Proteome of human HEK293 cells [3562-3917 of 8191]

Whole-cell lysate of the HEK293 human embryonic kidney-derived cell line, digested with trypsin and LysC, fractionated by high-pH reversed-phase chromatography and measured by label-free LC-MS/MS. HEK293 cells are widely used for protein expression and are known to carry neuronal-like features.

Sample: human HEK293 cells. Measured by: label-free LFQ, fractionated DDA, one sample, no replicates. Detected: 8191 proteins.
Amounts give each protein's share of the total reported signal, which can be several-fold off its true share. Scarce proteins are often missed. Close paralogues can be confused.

Symbol	Share (ppm)
MT-ND5	24
BUD23	24
MRPL22	24
UBR2	24
D7RF68	24
MAP2K3	24
THTPA	24
RALB	24
NR3C1	24
SAMD1	24
KATNB1	24
MMGT1	24
IFT27	24
ZNF280C	24
FASTKD5	24
CERT1	24
PRR14	24
SFXN4	24
MTIF2	24
DUS1L	24
HEATR6	24
PI4K2A	24
PRPSAP1	24
TRAFD1	24
NDUFA3	24
CSNK1G3	24
ZFYVE16	24
L3HYPDH	24
CHMP7	24
HAUS1	24
CCDC134	24
MAP9	24
MID1	24
ASCC1	24
NCAM1	24
CAPN7	24
FAM120B	24
PHF2	24
CBL	24
WRN	24
NECTIN2	24
CEPT1	23
PINX1	23
WDR6	23
TAF4	23
MEX3A	23
CNOT7	23
KIF20B	23
TAMM41	23
GABARAPL2	23
UACA	23
GMPR2	23
TAF7	23
SPCS3	23
MAIP1	23
ARFIP2	23
TIMM21	23
LCMT1	23
NDUFB1	23
OSTF1	23
PPP4R1	23
ITGAV	23
CDIPT	23
CD151	23
ADA	23
OARD1	23
VMP1	23
ALDH4A1	23
RPAP2	23
GTPBP3	23
HDDC3	23
NUBP2	23
TIMM10	23
MNAT1	23
SLU7	23
CTTNBP2NL	23
RAD54L2	23
SLC4A2	23
CHD2	23
DCTD	23
FLAD1	23
RNF123	23
TUT4	23
MLLT1	23
TARS3	23
PROCR	23
NDUFAF7	23
TMEM201	23
KAT6A	23
PAK1	23
PCCA	23
MPDZ	23
UBE2G1	23
QDPR	23
CAMSAP2	23
POLR3C	23
PPP1R9B	23
POU2F1	23
PDK3	23
UNK	23
K4EN11	23
MLST8	23
ERLIN1	23
ACOX1	23
GGA3	23
DNM1	23
ROMO1	23
ABI2	23
TTC28	23
RSBN1	23
PPOX	23
POLR2M	23
PIP4K2C	23
SRFBP1	23
CMC1	23
MRM3	23
TDP2	23
MPP1	23
CRACD	23
CUSTOS	23
CUTA	23
DENND4A	23
MED24	22
ATR	22
PIK3C3	22
DGCR8	22
SAP130	22
PARP2	22
NT5C3B	22
CPPED1	22
ATP1B1	22
TXN2	22
TTC9C	22
PKP4	22
CNOT10	22
ALG8	22
SHC1	22
HAUS5	22
ZFPL1	22
STK10	22
ARMCX3	22
ZNF687	22
ZC3H13	22
GINS1	22
ATG2A	22
METTL2B	22
ACAP2	22
SPRYD4	22
RNF181	22
EIF4EBP2	22
TMX2	22
RPP30	22
TEX264	22
BRD1	22
NEK1	22
MICOS10	22
MIEN1	22
COQ9	22
MIER1	22
MTCL2	22
RNF213	22
UFM1	22
NFKB2	22
AIF1L	22
SPAST	22
APAF1	22
EPN1	22
GET4	22
TONSL	22
RSBN1L	22
PPM1B	22
ASPSCR1	22
DNAJB4	22
NCS1	22
MAN1A1	22
ZNF644	22
ODR4	22
B3KPX5	22
NR2F2	22
ARFGAP3	22
IBA57	22
DPH2	22
PTRH2	22
SPECC1	21
CCDC117	21
TRAM1	21
B4DHM5	21
C11orf98	21
SLAIN2	21
FHL2	21
VPS16	21
CLSPN	21
ENDOD1	21
STAU2	21
ERBIN	21
SNIP1	21
PPIP5K2	21
ZNF451	21
DLG3	21
OXR1	21
FBXO3	21
ATP6AP2	21
TFB2M	21
ZNF148	21
C1orf52	21
HS1BP3	21
C17orf75	21
ATE1	21
KLB	21
HSDL1	21
FHL3	21
COMMD9	21
PEX19/DCAF8	21
CEP85	21
MAP2K7	21
GLA	21
ASB6	21
EHBP1	21
CAMK2G	21
DYRK1A	21
PHF14	21
MRPL30	21
POLR2I	21
HSPA12A	21
PTGR2	21
EMSY	21
CEP350	21
LATS1	21
TUT7	21
AACS	21
AGPAT5	21
PPP1R12C	21
CEP135	21
PCYT2	21
NOA1	21
ARID4B	21
CHMP4A	21
TRIM32	21
PRUNE1	21
BUD31	21
MAX	21
GUSB	21
UBE2Q1	21
NDE1	21
NEURL4	21
DHX33	21
KIAA2013	21
VPS72	21
KDM4A	21
MAPKAPK2	21
CDK7	21
CHAC2	21
XRCC4	21
ZFX	21
FCHO2	21
LRCH3	21
APLP2	21
HINT3	21
NSRP1	21
RAB4A	21
POP7	20
CDC42EP1	20
GTF2A1	20
ARMC1	20
GTF2H2/GTF2H2C	20
SNCA	20
GGA1	20
BOLA1	20
TOMM5	20
GCDH	20
WIPI2	20
GOSR1	20
TSSC4	20
MVK	20
USP22	20
NEDD1	20
GNG5	20
TMEM126A	20
COG1	20
MFN2	20
RAP1A	20
RRAGA	20
CHID1	20
OXCT1	20
CNNM3	20
CRYGD	20
LRSAM1	20
URI1	20
UBAC1	20
NFU1	20
MAP3K4	20
SH3D19	20
CHEK2	20
PPHLN1	20
SSR3	20
SLC38A1	20
RFX5	20
NFRKB	20
ATP5IF1	20
EYA3	20
AZI1	20
AMDHD2	20
DOCK11	20
MRPL55	20
STOM	20
HMCES	20
TSR2	20
ANKZF1	20
R3HDM1	20
ABLIM1	20
ZNHIT6	20
TOR3A	20
MRPL20	20
PCCB	20
SLC25A17	20
WDR47	20
EXOC6B	20
DDX11L8	20
MAEA	20
KIF3A	20
PIP5K1A	20
UBE2R2	20
ZNF787	20
YIPF5	20
DIP2A	20
UBE2A	20
ITGB6	20
RIOX1	20
MSTO1	20
INTS9	20
MALSU1	20
MBOAT7	20
CBR4	20
DDA1	20
MECR	20
CCDC137	20
SMAP1	20
LYN	20
MIS12	20
WDR76	20
TMEM87A	20
METTL26	19
GNB1L	19
CCDC97	19
SNUPN	19
PRKAB1	19
CHCHD6	19
MAN2A1	19
CEP97	19
CLCN7	19
ITGA2	19
AKT1S1	19
BRD7	19
DERL1	19
GTPBP6	19
ALDH1A2	19